Title: Smg9 (Nonsense-mediated mRNA decay factor SMG9), Mus musculus [Q9DB90]

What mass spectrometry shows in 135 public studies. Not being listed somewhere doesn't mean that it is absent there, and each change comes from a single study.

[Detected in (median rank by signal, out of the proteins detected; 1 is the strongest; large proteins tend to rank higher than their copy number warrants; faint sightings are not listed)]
* naive CD4+ T cells; #1200 of 4500 (1 study)
* Hepa 1-6 cells; #1400 of 6100 (2 studies, 1000 to 1700)
* mast cells; #1500 of 6600 (1 study)
* round spermatids; #1700 of 6100 (2 studies, 1200 to 2300)
* immortalized bone marrow-derived macrophages; #1700 of 4400 (3 studies, 1700 to 3900)
* induced regulatory T cells; #2000 of 3800 (1 study)
* spermatocytes; #2700 of 7000 (1 study)
* nucleus pulposus; #2100 of 4300 (1 study)
* lung adenocarcinoma cells; #2600 of 5500 (1 study)
* activated CD4+ T cells; #2500 of 4600 (2 studies, 2000 to 3000)
* spermatogonia; #3200 of 7300 (1 study)
* testis; #3600 of 8400 (5 studies, 2700 to 5700)
* activated B cells; #3600 of 7800 (2 studies, 3000 to 4100)
* muscle stem cells; #3100 of 5800 (2 studies, 2400 to 3800)
* γδT17 cells; #3200 of 6100 (1 study)
* embryonic stem cells; #3200 of 6100 (7 studies, 2100 to 4700)
* cultured microglia; #3500 of 7000 (1 study)
* BMA3.1A7 cells; #3100 of 5500 (1 study)
* CD8+ T cells; #3500 of 6800 (7 studies, 2400 to 4100)
* skeletal muscle; #3300 of 5900 (2 studies, 2100 to 4400)
* primary myoblasts; #3300 of 6000 (1 study)
* bone marrow inflammatory monocytes; #3600 of 6700 (1 study)
* AML12 cells; #3300 of 5600 (2 studies, 2200 to 4300)
* cancer-associated fibroblasts; #3300 of 5500 (1 study)
* E0771 cells; #3400 of 6000 (1 study)
* microglia; #3800 of 7400 (3 studies, 1500 to 4400)
* spleen; #4100 of 8200 (4 studies, 2900 to 5100)
* Th2 cells; #3800 of 7200 (2 studies, 3400 to 4200)
* ML-1 cells; #3800 of 7000 (1 study)
* IMG microglial cells; #4000 of 7700 (2 studies, 3500 to 4500)
* small cell lung cancer cells; #3500 of 5700 (1 study)
* retina; #3800 of 6500 (2 studies, 3600 to 4000)
* B16 cells; #3500 of 5600 (1 study)
* cytotoxic T cells; #3900 of 6800 (3 studies, 3900 to 4000)
* LLC cells; #3600 of 5500 (1 study)
* NIH-3T3 cells; #3600 of 5700 (1 study)
* embryonic fibroblasts; #4000 of 6800 (10 studies, middle half 3100 to 4400)
* iKras PDAC cells; #3500 of 5100 (1 study)
* heart; #3400 of 4900 (1 study)
* spinal cord macrophages; #4500 of 8400 (1 study)
* BV-2 cells; #4200 of 7100 (2 studies, 3500 to 4900)
* pluripotent stem cells; #4200 of 7000 (1 study)
* kidney; #5100 of 11000 (1 study)
* CD4+ T cells; #4200 of 7100 (3 studies, 3300 to 4300)
* B cells; #4200 of 6800 (2 studies, 3800 to 4600)
* liver; #4700 of 8500 (2 studies, 4200 to 5200)
* RAW264.7 cells; #4000 of 6200 (1 study)
* bone marrow-derived macrophages; #4300 of 7100 (4 studies, 4200 to 5000)
* hepatoma cells; #4800 of 8600 (1 study)
* LM3 cells; #4000 of 5800 (1 study)
* primary neurons; #5000 of 9200 (1 study)
* lymph node T cells; #4500 of 7000 (1 study)
* cortical neurons; #4500 of 7000 (2 studies, 3500 to 5500)
* hippocampus; #4600 of 7300 (3 studies, 4600 to 5300)
* lung; #4300 of 6300 (1 study)
* blood progenitor cells; #5000 of 8300 (1 study)
* embryo head; #4700 of 7400 (1 study)
* neural progenitor cells; #4300 of 6300 (1 study)
* brain; #4400 of 6600 (5 studies, 2200 to 5500)
* peritoneal macrophages; #4600 of 6800 (1 study)
* T cells; #4800 of 7400 (1 study)
* B16-F10 cells; #4900 of 7400 (1 study)
* colon epithelial cells; #5000 of 7700 (1 study)
* lung fibroblasts; #4800 of 7100 (1 study)
* cerebral cortex; #5100 of 7700 (2 studies, 4200 to 6000)
* thymus; #5200 of 8000 (1 study)
* podocytes; #5000 of 7400 (1 study)
* thoracic aorta; #5100 of 7900 (1 study)
* hippocampal neurons; #5200 of 8000 (1 study)
* striatum; #5600 of 8800 (1 study)
* fibroblasts; #5400 of 7900 (1 study)
* glomeruli; #6200 of 9700 (1 study)
* thalamus; #6000 of 8800 (1 study)

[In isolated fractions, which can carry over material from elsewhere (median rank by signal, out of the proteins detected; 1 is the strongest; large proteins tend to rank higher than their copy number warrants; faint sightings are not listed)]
* brain endothelial cells, extracellular vesicles; #480 of 4900 (1 study)

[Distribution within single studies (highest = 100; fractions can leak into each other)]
* fractions of neural stem cells: cytosol 100, whole 68, nucleus 28

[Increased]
* mouse embryonic stem cell-derived gastruloids | 72 h vs 0 h | 1.6× (n=3)
* immortalized mouse macrophages with CRISPR MARCKS knockout | LPS (24 h) vs untreated, in MARCKS knockout cells | 2.2× (n=3)
* J774.2 mouse macrophage cells | Mycobacterium tuberculosis infection (MOI 5, 24 h) vs uninfected | 1.7× (n=3)
* liver of male C57BL/6 mice | NPLC0393 vs no NPLC0393, both with CCl4 | 1.4× (n=3)
* cytoplasmic fraction of livers from 3-month-old C57BL/6 mice | hepatocyte-specific Atg7 knockout vs control | 2.7×
* mouse macrophages in culture | Neisseria OMVs (50 µg/mL, 24 h) vs PBS | 1.7× (n=3)

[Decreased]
* inflammatory monocytes isolated from bone marrow of mice | St8sia4 knockout vs wild type | 1.6× (n=4)
* immortalized bone-marrow-derived macrophages from mice | transfected Kdo2-lipid A (1 ng/mL, 24 h) vs untreated | 2.3× (n=3)
* immortalized bone-marrow-derived macrophages from mice | Pam3CSK4 priming then transfected Kdo2-lipid A vs untreated | 3× (n=3)
* immortalized bone-marrow-derived macrophages from mice | Pam3CSK4 priming then transfected lipid IVa vs untreated | 3.3× (n=3)
* mouse embryonic fibroblast (MEF) cells | osmotic stress (sucrose 450 mosm/L, 24 h) vs control medium, both Bpgm knockdown | 2.2× (n=5)
* primary hepatocytes isolated from liver of adult male C57BL/6NTac mice and 2D-cultured vs liver of adult male C57BL/6NTac mice | 24 h 2D culture of primary hepatocytes vs whole liver | quantified only in Liver (n=8)
* right ventricle of mice | Pkp2 conditional knockout vs control | 1.3× (n=5)

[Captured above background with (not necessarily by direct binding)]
* streptavidin pull-downs of biotinylated proteins from cortex of adult mice with astrocyte-specific AAV expression | astrocyte TurboID pull-down vs tdTomato control pull-down, both LPS-injected | quantified only in TurboID LPS (n=3)

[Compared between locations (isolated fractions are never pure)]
* Mus musculus | kidney vs brain | 1.6× lower (n=2)
* Mus musculus | liver vs brain | 1.7× lower (n=2)
* mouse neural stem cells | nucleus vs cytosol | 3.6× lower (n=4)

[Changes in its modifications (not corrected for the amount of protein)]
* S2 phosphorylation (Q9DB90): mouse Ba/F3 pro-B cells expressing JAK2 | EPO vs untreated, wild-type JAK2 | 1.8× lower (n=4)
* S2 phosphorylation (Q9DB90): mouse Ba/F3 pro-B cells expressing JAK2 | ruxolitinib and EPO vs EPO alone, wild-type JAK2 | 3.2× higher (n=4)
* S2 phosphorylation (Q9DB90): mouse embryonic stem cells (E14TG2a) differentiated towards epiblast-like cells | 72 h of epiblast-like cell induction vs untreated | 5.7× lower (n=4)
* S32 phosphorylation (Q9DB90): 3T3-L1 adipocytes differentiated in culture from fibroblasts | BCNU and auranofin (2 h) vs untreated, both without insulin | 2.1× lower (n=4)
* S32 phosphorylation (Q9DB90): 3T3-L1 adipocytes differentiated in culture from fibroblasts | BCNU and auranofin (2 h) vs untreated, both stimulated with insulin | 2× lower (n=4)
* S32 phosphorylation (Q9DB90): mouse embryonic stem cells (E14TG2a) differentiated towards epiblast-like cells | 72 h of epiblast-like cell induction vs untreated | 2.1× lower (n=4)
* S32 phosphorylation (Q9DB90): mouse NIH3T3 cell clones stably expressing human Erk1 | day 3 vs day 1 after plating, Erk1 R84H | 3.3× lower (n=3)
* S32 phosphorylation (Q9DB90): mouse NIH3T3 cell clones stably expressing human Erk1 | BVD-523 vs no inhibitor, Erk1 R84S, day 3 | 2× lower (n=3)
* S4 phosphorylation (Q9DB90): mouse embryonic stem cells (E14TG2a) differentiated towards epiblast-like cells | 72 h of epiblast-like cell induction vs untreated | 3.7× lower (n=4)
* S451 phosphorylation (Q9DB90): mouse embryonic stem cells grown in SILAC medium | etoposide (0.5 µM, 4 h) vs untreated | 1.6× lower (n=2)
* S53 phosphorylation (Q9DB90): mouse 3T3-L1 adipocytes differentiated in culture | chronic insulin vs untreated, both insulin-stimulated | 1.7× higher (n=4)
* S53 phosphorylation (Q9DB90): mouse 3T3-L1 adipocytes differentiated in culture | dexamethasone vs untreated, both unstimulated | 1.8× lower (n=4)
* S53 phosphorylation (Q9DB90): mouse Ba/F3 pro-B cells expressing JAK2 | JAK2 V617F vs wild-type JAK2, both untreated | quantified only in WT untreated (n=4)
* S53 phosphorylation (Q9DB90): Erk1-knockout, Erk2-null mouse embryonic stem cells expressing analogue-sensitive Erk2 Q103A and inducible cRAF-ErT2 | 4OHT induction of cRAF-ErT2 (2 h) vs non-induced, both with DMSO | 1.5× lower (n=3)
* S53 phosphorylation (UID55372): mouse IB10 embryonic stem cells | 0.1 Gy X-rays vs unirradiated, 5 min after irradiation | 1.5× higher (n=6)
* S53 phosphorylation (UID55372): mouse IB10 embryonic stem cells | 1 Gy X-rays vs unirradiated, 5 min after irradiation | 1.8× higher (n=6)
* S53 phosphorylation (Q9DB90): mouse NIH3T3 cell clones stably expressing human Erk1 | day 3 vs day 1 after plating, Erk1 R84H | 2.8× lower (n=3)
* S7 phosphorylation (Q9DB90): mouse Ba/F3 pro-B cells expressing JAK2 | EPO vs untreated, wild-type JAK2 | 2.6× lower (n=4)
* S7 phosphorylation (Q9DB90): mouse embryonic stem cells (E14TG2a) differentiated towards epiblast-like cells | 72 h of epiblast-like cell induction vs untreated | 3.2× lower (n=4)
* S7 phosphorylation (Q9DB90): mouse NIH3T3 cell clones stably expressing human Erk1 | BVD-523 vs no inhibitor, Erk1 R84S, day 3 | 2.4× lower (n=3)